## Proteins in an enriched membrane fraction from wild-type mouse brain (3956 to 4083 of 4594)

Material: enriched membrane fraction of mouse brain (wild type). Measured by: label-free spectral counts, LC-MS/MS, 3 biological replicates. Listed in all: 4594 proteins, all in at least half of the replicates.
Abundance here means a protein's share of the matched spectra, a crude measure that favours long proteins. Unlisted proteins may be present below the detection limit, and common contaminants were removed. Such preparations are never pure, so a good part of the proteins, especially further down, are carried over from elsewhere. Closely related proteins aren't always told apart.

Gene name	Accession	Amount (ppm)
Kirrel3	Q8BR86	25
Mbnl1	Q9JKP5	25
Cystm1	Q8K353	25
Syndig1	A2ANU3	25
Arpin	Q9D0A3	25
PCBP3	P57721	25
FNTB	P49356	25
Slc18a2	Q01827	25
Tspan31	Q9CQ88	25
Mrpl49	Q9CQ40	25
Timm13	P62075	25
Tpd52l1	O54818	25
Pafah1b3	O35263	25
Cd59a	O55186	25
Selenoo	Q9DBC0	25
TMEM41B	Q5BJD5	25
Rmdn2	Q8BSE0	25
Cnot11	B0BNA9	25
Gucy1a1	P19686	25
Xxylt1	Q3U4G3	25
Sgcd	P82347	25
Cbs	P32232	25
Cope	O89079	25
Efhd1	Q9D4J1	25
Angel2	Q8K1C0	25
Ythdf2	Q91YT7	25
Ptcd2	Q8R3K3	25
Fa2h	Q5MPP0	25
Ccdc85a	Q5SP85	25
Cul9	Q80TT8	25
EIF1	P41567	25
Hspa13	Q8BM72	25
Iap	P03975	25
Eogt	Q8BYW9	25
Fgfr3	Q61851	25
Ube2v2	Q9D2M8	25
Rab13	P35286	24
NMT2	O60551	24
CETN2	P41208	24
Abcc1	O35379	24
MARCHF6	O60337	24
Mrps11	Q9DCA2	24
REM2	Q8IYK8	24
TSPAN3	O60637	24
Snx18	Q91ZR2	24
Mrps17	Q9CQE3	24
Fads6	Q80UG1	24
Lias	Q99M04	24
F11r	O88792	24
Fhit	O89106	24
Spats2	Q8K1N4	24
Kpna1	Q60960	24
Txndc17	Q9CQM5	24
Gramd4	Q8CB44	24
Rnf130	Q8VEM1	24
Rbsn	Q80Y56	24
Ptprc	P04157	24
Paqr8	Q80ZE5	24
Vps25	Q9CQ80	24
Pcdha4/Pcdha7/Pcdha10	O88689	24
Tram1l1	Q8QZR0	24
Cplx1	P63040	24
Scd1/Scd2	P07308	24
Pex10	B1AUE5	24
GABARAP	O95166	24
Gabrg1	P23574	24
Elovl5	Q8BHI7	24
Rnf157	Q3TEL6	24
Ubash3b	Q8BGG7	21
Glra2	Q7TNC8	21
UBE2D2	P62837	21
Golga2	Q62839	21
Mrpl43	Q99N89	21
Faxc	D3ZAT9	21
Tmtc3	Q8BRH0	21
Hgsnat	Q3UDW8	21
Oprm1	P33535	21
Aftph	Q80WT5	21
Actbl2	Q8BFZ3	21
Tmem259	Q8CIV2	21
Dynlt3	P56387	21
Frmd4a	Q8BIE6	21
Tor1aip1	Q921T2	21
Nkain4	Q9JMG4	21
Minpp1	Q9Z2L6	21
Gpat4	Q8K2C8	21
Apoh	Q01339	21
Bmpr1a	P36895	21
Rps27l/Rps27	P24051	21
Th	P24529	21
Ttc19	Q8CC21	21
Eif3j	A0JPM9	21
Mrps10	Q80ZK0	21
Acyp2	P35745	20
Dpagt1	P42867	20
Snapin	P60192	20
Commd7	Q8BG94	20
Cdc42se2	A1L1K4	20
Neto1	Q8R4I7	20
Prelid3a	Q8VE85	20
Aig1	Q9D8B1	20
Sh3bgrl2	Q8BG73	20
Galc	P54818	20
GATM	P50440	20
Chmp7	Q8R1T1	20
Pfdn1	Q9CWM4	20
Necab1	Q8BG18	20
Slit1	Q80TR4	20
Adam9	Q61072	20
Ormdl3	Q6QI25	20
Tpm1	P04692	20
Nudt7	Q99P30	20
U2AF1	Q01081	20
Cldn3	Q63400	20
Ephx4	Q6IE26	20
ASNS	P08243	20
Frs2	Q8C180	20
PCDHGA12/PCDHGA9/PCDHGA8/…	O60330	20
Lrp8	Q924X6	20
GAB1	Q13480	20
Ccp110	Q7TSH4	20
Eif4e2	Q8BMB3	20
EIF4A3	P38919	20
Josd2	Q9CR30	20
Efna3	O08545	20
Alg3	Q8K2A8	20
RGS10	O43665	20
Usp8	Q80U87	20